== HADHA – Trifunctional enzyme subunit alpha, mitochondrial, Homo sapiens [P40939] (entries 1 to 271 of 1357) ==

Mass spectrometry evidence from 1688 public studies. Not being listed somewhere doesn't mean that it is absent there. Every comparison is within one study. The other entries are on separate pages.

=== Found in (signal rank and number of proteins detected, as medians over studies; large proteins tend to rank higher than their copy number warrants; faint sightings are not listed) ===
monocyte-derived mature dendritic cells  rank 3 of 3900 (1 study)
K029A cells  rank 6 of 6600 (1 study)
prostate tumor orthograft (Homo sapiens with Mus musculus)  rank 10 of 3000 (1 study)
proximal tubular epithelial cells  rank 28 of 6400 (1 study)
kidney cortex  rank 25 of 4600 (2 studies, 20 to 30)
kidney tubulointerstitium  rank 31 of 6800 (1 study)
myospheres  rank 19 of 2500 (1 study)
pericytes  rank 33 of 6500 (1 study)
liver spheroids  rank 26 of 3700 (2 studies, 9 to 42)
retinal pigment epithelium  rank 37 of 7100 (1 study)
jejunal enterocytes  rank 36 of 6200 (1 study)
HBLAK cells  rank 24 of 2400 (1 study)
HepAD38 cells  rank 34 of 4400 (1 study)
iPSC-derived cardioids  rank 37 of 4600 (1 study)
SaOS-2 cells  rank 46 of 7000 (1 study)
valve interstitial cells  rank 48 of 7600 (1 study)
right atrium  rank 42 of 5200 (2 studies, 38 to 45)
heart left ventricle  rank 33 of 3100 (5 studies, 23 to 86)
hepatocyte spheroids  rank 36 of 3200 (3 studies, 13 to 97)
N/TERT-1 keratinocytes  rank 53 of 6900 (1 study)
hepatocytes  rank 39 of 3500 (7 studies, 22 to 100)
testis  rank 43 of 3900 (2 studies)
C3A cells  rank 42 of 3400 (1 study)
craniopharyngioma  rank 44 of 3600 (1 study)
small intestine epithelium  rank 22 of 890 (1 study)
RH36 cells  rank 50 of 4300 (1 study)
SK-MEL-28 cells  rank 64 of 7000 (2 studies, 42 to 87)
left ventricle  rank 57 of 5000 (5 studies, 24 to 120)
left atrium  rank 59 of 5300 (1 study)
brown adipocytes  rank 46 of 3100 (1 study)
differentiated neural progenitor cells  rank 65 of 5900 (1 study)
THP-1 macrophages (Homo sapiens with Vaccinia virus)  rank 72 of 7200 (1 study)
peripheral blood leukemia cells  rank 65 of 5600 (3 studies, 55 to 92)
adipocytes  rank 54 of 3700 (2 studies, 19 to 89)
bile duct  rank 61 of 4600 (1 study)
low-grade serous ovarian carcinoma cell lines  rank 67 of 5500 (1 study)
occipital artery  rank 59 of 4200 (1 study)
acute myeloid leukemia cells  rank 61 of 4300 (1 study)
pericytes (Homo sapiens with Human immunodeficiency virus 1 with Severe acute respiratory syndrome coronavirus 2)  rank 76 of 6500 (1 study)
pericytes (Homo sapiens with Severe acute respiratory syndrome coronavirus 2)  rank 78 of 6500 (1 study)
astrocytes (Homo sapiens with Severe acute respiratory syndrome coronavirus 2)  rank 74 of 5600 (1 study)
iPSC-derived endothelial cells  rank 82 of 6700 (1 study)
D283 Med cells  rank 98 of 9600 (1 study)
astrocytes (Homo sapiens with Human immunodeficiency virus 1 with Severe acute respiratory syndrome coronavirus 2)  rank 75 of 5600 (1 study)
UPMM3 cells  rank 58 of 3200 (1 study)
Huh7 cells (Homo sapiens with MERS coronavirus)  rank 85 of 6900 (1 study)
jejunal mucosa  rank 83 of 6400 (1 study)
peripheral blood AML blasts  rank 77 of 5500 (1 study)
ML-2 cells  rank 79 of 5800 (1 study)
UPMM2 cells  rank 58 of 3000 (1 study)
A549-hACE2 cells  rank 87 of 6700 (1 study)
intestinal organoid monolayers (Homo sapiens with microbial community)  rank 85 of 6300 (1 study)
osteoblasts  rank 90 of 7100 (1 study)
TT cells  rank 98 of 8100 (1 study)
right ventricle myocardium  rank 56 of 2600 (1 study)
osteosarcoma cells  rank 93 of 7100 (1 study)
left atrial appendage  rank 52 of 2200 (1 study)
cervical squamous cell carcinoma cells  rank 91 of 6300 (1 study)
A549 cells (Homo sapiens with Human adenovirus C serotype 5)  rank 87 of 5600 (1 study)
451Lu cells  rank 74 of 4000 (1 study)
NCI-H292 cells  rank 53 of 2000 (1 study)
interventricular septum  rank 87 of 5400 (1 study)
A549-hACE2 cells (Homo sapiens with Severe acute respiratory syndrome coronavirus 2)  rank 98 of 6700 (1 study)
organotypic epidermis  rank 98 of 6700 (1 study)
AML blasts  rank 91 of 5800 (2 studies, 83 to 99)
SF188 cells  rank 63 of 2800 (1 study)
OCI-AML3 cells  rank 79 of 4300 (3 studies, 70 to 98)
MM6 cells  rank 94 of 5900 (1 study)
KYSE-270 cells  rank 110 of 8300 (1 study)
nasal epithelium ALI culture (Homo sapiens with Severe acute respiratory syndrome coronavirus 2)  rank 82 of 4300 (1 study)
HFFF-TERT fibroblasts (Homo sapiens with Human betaherpesvirus 5)  rank 100 of 7000 (2 studies, 83 to 130)
U1 cells (Homo sapiens with Human immunodeficiency virus 1)  rank 100 of 6400 (1 study)
Panc 10.05 cells  rank 94 of 5500 (1 study)
nasal epithelium ALI culture  rank 84 of 4300 (1 study)
KM12L4a cells  rank 97 of 5600 (1 study)
endometrium  rank 83 of 4000 (1 study)
adrenal gland  rank 100 of 6300 (3 studies, 86 to 190)
internal thoracic artery endothelial cells  rank 73 of 3000 (1 study)
PLB-985 cells  rank 100 of 5900 (1 study)
Mono-Mac-6 cells  rank 100 of 6000 (1 study)
HFFF2 cells (Homo sapiens with Human betaherpesvirus 5)  rank 110 of 6800 (1 study)
CD4+CCR6+ T cells  rank 95 of 5000 (1 study)
ileum  rank 81 of 3500 (1 study)
fibroblasts (Homo sapiens with human cytomegalovirus)  rank 110 of 6600 (1 study)
ReN-derived astrocytes  rank 66 of 2300 (1 study)
liver  rank 94 of 4700 (21 studies, middle half 55 to 110)
Huh7 cells (Homo sapiens with Severe acute respiratory syndrome coronavirus 2)  rank 110 of 5900 (2 studies, 95 to 120)
stem cell-derived cardiomyocyte aggregates  rank 87 of 4000 (1 study)
HFF-1 cells (Homo sapiens with Human betaherpesvirus 5)  rank 99 of 5100 (1 study)
SK-N-SH cells (Homo sapiens with Severe acute respiratory syndrome coronavirus 2)  rank 96 of 4600 (1 study)
NB4 cells  rank 100 of 4900 (2 studies, 82 to 120)
HSMM-C3 cells  rank 92 of 4100 (1 study)
kidney tubular epithelial cells  rank 140 of 9200 (1 study)
peripheral blood mononuclear cells  rank 110 of 5900 (5 studies, 20 to 570)
NCI-H929 cells  rank 130 of 8500 (1 study)
tumor-associated macrophages  rank 99 of 4700 (2 studies, 56 to 140)
NUGC-4 cells  rank 70 of 2300 (1 study)
SU.86.86 cells  rank 130 of 7900 (1 study)
bladder cancer cell lines  rank 100 of 4900 (1 study)
iris  rank 77 of 2800 (1 study)
temporal artery  rank 95 of 4200 (1 study)
OCI cells  rank 79 of 2900 (1 study)
ovarian clear cell carcinoma cells  rank 120 of 6100 (1 study)
placental villi  rank 85 of 3200 (1 study)
CD34+ hematopoietic stem/progenitor cells  rank 130 of 7000 (1 study)
Ewing sarcoma xenograft tumors (Homo sapiens with Mus musculus)  rank 110 of 5600 (1 study)
293T cells (Homo sapiens with Severe acute respiratory syndrome coronavirus 2)  rank 130 of 7600 (1 study)
OMM2.3 cells  rank 88 of 3300 (1 study)
placental villi (Homo sapiens with Zika virus)  rank 87 of 3200 (1 study)
kidney tubules  rank 110 of 5000 (1 study)
hepatic stellate cells  rank 120 of 6400 (1 study)
JJN-3 cells  rank 140 of 8400 (1 study)
ME-1 cells  rank 120 of 5800 (1 study)
placenta barrier model  rank 130 of 7000 (1 study)
Huh7 cells (Homo sapiens with SARS coronavirus)  rank 130 of 6500 (1 study)
soleus muscle  rank 110 of 4700 (2 studies, 87 to 130)
KMS-34 cells  rank 110 of 4700 (1 study)
heart  rank 78 of 2400 (6 studies, 31 to 260)
sperm  rank 93 of 3300 (8 studies, middle half 72 to 120)
fibroblasts (Homo sapiens with Human betaherpesvirus 5)  rank 130 of 6900 (1 study)
iPSC-derived retinal pigment epithelium  rank 140 of 7600 (1 study)
urothelial tumor cells  rank 99 of 3700 (1 study)
LS1034 cells  rank 140 of 7900 (1 study)
ileal surface epithelium  rank 53 of 1100 (1 study)
pancreatic duct-like organoids  rank 120 of 5200 (2 studies, 110 to 130)
skeletal muscle myotubes  rank 96 of 3400 (2 studies, 37 to 160)
gastric cancer cell lines  rank 140 of 7500 (1 study)
muscle-tendon tissue  rank 91 of 3000 (1 study)
cancer cell lines  rank 140 of 6900 (2 studies, 84 to 190)
peripheral blood leukocytes  rank 110 of 4100 (1 study)
cultured cancer cells  rank 150 of 8300 (1 study)
SW480 and SW620 cells  rank 100 of 3700 (1 study)
U2OS cells  rank 120 of 4800 (20 studies, middle half 92 to 230)
kidney  rank 88 of 2700 (10 studies, middle half 47 to 120)
synovial membrane  rank 140 of 7000 (1 study)
HepG2 cells  rank 130 of 5700 (22 studies, middle half 98 to 250)
iPSC-derived microglia  rank 120 of 4800 (4 studies, 63 to 220)
WM239A cells  rank 140 of 7200 (1 study)
iPSC-derived astrocytes (Homo sapiens with JC polyomavirus)  rank 150 of 7600 (1 study)
intestinal epithelial cell monolayers  rank 130 of 5500 (1 study)
WI-38 cells  rank 87 of 2500 (1 study)
terminal ileum  rank 68 of 1500 (1 study)
adrenal medulla  rank 86 of 2400 (1 study)
cultured adipocytes  rank 140 of 6000 (1 study)
DKFZ-BT66 cells  rank 140 of 5700 (1 study)
skin-derived mast cells  rank 110 of 4100 (1 study)
1321N1 cells  rank 190 of 11000 (1 study)
MDA-MB-468 cells  rank 130 of 5600 (5 studies, 89 to 300)
NALM-6 cells  rank 160 of 8100 (1 study)
urothelial cells (Homo sapiens with BK polyomavirus)  rank 160 of 7500 (1 study)
myocardium  rank 96 of 2800 (1 study)
HCCLM3 cells  rank 140 of 5800 (1 study)
metastatic pancreatic ductal adenocarcinoma tumor  rank 150 of 7000 (1 study)
giant cell tumor of bone cells  rank 150 of 7000 (1 study)
urothelial cells  rank 160 of 7500 (1 study)
Calu-3 cells  rank 160 of 7400 (2 studies, 55 to 260)
HFFF-TERT fibroblasts (Homo sapiens with human cytomegalovirus)  rank 140 of 5800 (1 study)
PL-21 cells  rank 140 of 5700 (1 study)
mammary xenograft tumor (Homo sapiens with Mus musculus)  rank 170 of 8100 (1 study)
renal proximal tubular epithelial cells  rank 160 of 7500 (1 study)
PSN1 cells  rank 170 of 8900 (1 study)
MCF7 and T47D cells  rank 160 of 7400 (1 study)
breast cell lines  rank 90 of 2300 (1 study)
colon goblet cells  rank 150 of 6800 (1 study)
iPSC-derived macrophages  rank 130 of 4500 (4 studies, 94 to 200)
pheochromocytoma cells  rank 110 of 3600 (1 study)
cardiac organoids  rank 140 of 5200 (2 studies, 110 to 170)
HLE-B3 cells  rank 130 of 4600 (1 study)
SNU-423 cells  rank 160 of 6600 (1 study)
urothelial tumoroids  rank 120 of 3800 (1 study)
CD34+ bone marrow cells  rank 120 of 4100 (1 study)
renal proximal tubular epithelial cells (Homo sapiens with BK polyomavirus)  rank 170 of 7500 (1 study)
NUGC cells  rank 92 of 2200 (1 study)
BJ fibroblasts  rank 97 of 2500 (1 study)
monocytes (Homo sapiens with Zika virus)  rank 100 of 2800 (1 study)
mature monocyte-derived dendritic cells  rank 120 of 3800 (1 study)
OKF6/TERT1 cells  rank 130 of 4100 (1 study)
HFFF2 cells  rank 160 of 6700 (1 study)
HCA2 fibroblasts  rank 89 of 2000 (1 study)
skin mast cells  rank 110 of 2900 (1 study)
enteroids  rank 160 of 6300 (1 study)
colon mucosa  rank 120 of 3700 (4 studies, 100 to 200)
prostate tumor xenograft  rank 79 of 1500 (1 study)
Tig120 fibroblasts  rank 120 of 3500 (1 study)
ovarian tumor  rank 180 of 7300 (3 studies, 180 to 460)
GSC456 glioblastoma stem cells  rank 170 of 7000 (1 study)
BT12 cells  rank 100 of 2400 (1 study)
LNCaP AI cells  rank 170 of 6700 (1 study)
pancreatic β-like cell spheroids  rank 100 of 2400 (1 study)
Caco-2 cells (Homo sapiens with Severe acute respiratory syndrome coronavirus 2)  rank 150 of 5100 (4 studies, 48 to 180)
OCI-Ly1 cells  rank 190 of 7900 (1 study)
RC-K8 cells  rank 190 of 7800 (1 study)
1411H cells  rank 97 of 2100 (1 study)
AsPC-1 cells  rank 140 of 4000 (3 studies, 99 to 380)
primary hepatocytes  rank 150 of 4900 (3 studies, 140 to 210)
SW1710 cells  rank 110 of 2500 (1 study)
HFFF-TERT fibroblasts (Homo sapiens with Vaccinia virus)  rank 180 of 6900 (2 studies, 160 to 200)
type 1 skeletal muscle fibers  rank 94 of 1900 (1 study)
THP-1 cells (Homo sapiens with Semliki Forest virus)  rank 150 of 4900 (1 study)
jejunum  rank 28 of 160 (1 study)
HFFF-TERT fibroblasts  rank 180 of 6900 (2 studies, 160 to 200)
HepaRG cells  rank 100 of 2200 (3 studies, 27 to 130)
lymphoblastoid cells  rank 130 of 3600 (2 studies, 120 to 140)
ovarian carcinoma  rank 150 of 4400 (1 study)
liver microtissues  rank 80 of 1300 (1 study)
pleura  rank 160 of 5500 (1 study)
intervertebral disc (Homo sapiens with Mycobacterium tuberculosis)  rank 83 of 1400 (1 study)
skeletal muscle  rank 100 of 2100 (17 studies, middle half 81 to 120)
bone marrow mesenchymal stromal cells  rank 160 of 4800 (2 studies, 150 to 160)
cartilage chondrocytes  rank 120 of 3100 (1 study)
adipose tissue mast cells  rank 120 of 3000 (1 study)
SET-2 cells  rank 170 of 5900 (1 study)
bone marrow stromal stem cells  rank 140 of 3700 (1 study)
KCNR cells  rank 210 of 8700 (1 study)
tumor pericytes  rank 170 of 5600 (1 study)
Calu-3 cells (Homo sapiens with Severe acute respiratory syndrome coronavirus 2)  rank 200 of 7400 (4 studies, 84 to 370)
Hep3B2.1-7 cells  rank 190 of 6600 (1 study)
MD55A3 cells  rank 200 of 7700 (1 study)
iPSC-derived astrocytes  rank 190 of 6800 (4 studies, 27 to 310)
SW1990 cells  rank 190 of 7000 (1 study)
HL-60 cells  rank 160 of 4600 (6 studies, 49 to 540)
iPSC-derived neuronal cells  rank 200 of 7600 (1 study)
92-1 cells  rank 130 of 2900 (1 study)
skeletal muscle fibers  rank 110 of 2200 (7 studies, 67 to 180)
dermal lymphatic endothelial cells  rank 160 of 4600 (1 study)
DKFZ-BT40 cells  rank 180 of 5600 (1 study)
ABC-1 cells  rank 140 of 3300 (1 study)
thoracic aorta  rank 200 of 6800 (1 study)
HaCaT cells (Homo sapiens with Human alphaherpesvirus 1)  rank 180 of 5800 (1 study)
Kasumi-1 cells  rank 160 of 4500 (3 studies, 120 to 220)
RMG-1 cells  rank 120 of 2500 (1 study)
monocyte-derived macrophages  rank 140 of 3400 (11 studies, middle half 86 to 200)
HEL92.1.7 cells  rank 180 of 5800 (1 study)
MDA-MB-231-LM2 cells  rank 180 of 5600 (1 study)
SK-N-BE(2) cells (Homo sapiens with Human alphaherpesvirus 3)  rank 180 of 5600 (1 study)
iPSC-derived cardiac cells  rank 200 of 6800 (1 study)
BT-20 cells  rank 190 of 6000 (2 studies, 86 to 290)
premotor cortex  rank 150 of 3700 (1 study)
paraganglioma  rank 140 of 3500 (1 study)
liver sinusoidal endothelial cells  rank 200 of 6800 (1 study)
AML cells  rank 190 of 5800 (4 studies, 73 to 450)
A673 cells  rank 190 of 5900 (2 studies, 150 to 230)
HFF cells infected with parasites (Toxoplasma gondii with Homo sapiens)  rank 160 of 4000 (1 study)
3D bone model  rank 140 of 3300 (1 study)
VL-17A cells  rank 200 of 6100 (1 study)
endothelial colony forming cells  rank 230 of 8300 (1 study)
U-87 MG cells  rank 180 of 5200 (4 studies, 87 to 340)
SIG-M5 cells  rank 190 of 5800 (1 study)
lung tumor  rank 180 of 4700 (5 studies, 89 to 390)
SGBS preadipocytes  rank 130 of 2600 (1 study)
THP-1 macrophages  rank 160 of 4000 (10 studies, middle half 130 to 200)
A549 cells (Homo sapiens with Influenza A virus)  rank 220 of 7100 (4 studies, 120 to 500)
cortical organoids  rank 180 of 4900 (4 studies, 140 to 580)
breast tumor  rank 160 of 3700 (8 studies, middle half 140 to 400)
GP2d cells  rank 200 of 6200 (1 study)
Caco-2 cells  rank 180 of 4500 (7 studies, 52 to 1100)
tumor  rank 210 of 6200 (1 study)
EOL-1 cells  rank 200 of 5900 (1 study)
right atrial appendage  rank 160 of 3900 (1 study)
NCI-H1568 cells  rank 220 of 7200 (1 study)
SK-N-BE(2) cells  rank 210 of 6600 (2 studies, 120 to 310)
MNT-1 cells  rank 200 of 5800 (2 studies, 120 to 280)
SKOV3-IP1 cells  rank 210 of 6300 (1 study)
differentiated neurons  rank 150 of 3200 (1 study)
VM-Cub-1 cells  rank 130 of 2400 (1 study)
THP-1 cells  rank 180 of 4400 (20 studies, middle half 130 to 290)
SeAx cells  rank 160 of 3500 (1 study)
MDA-MB-435 cells  rank 120 of 2000 (1 study)
lung microvascular endothelial cells  rank 180 of 4600 (1 study)
RKO cells  rank 200 of 5200 (9 studies, middle half 180 to 270)
iPSC-derived neural cells  rank 250 of 8300 (1 study)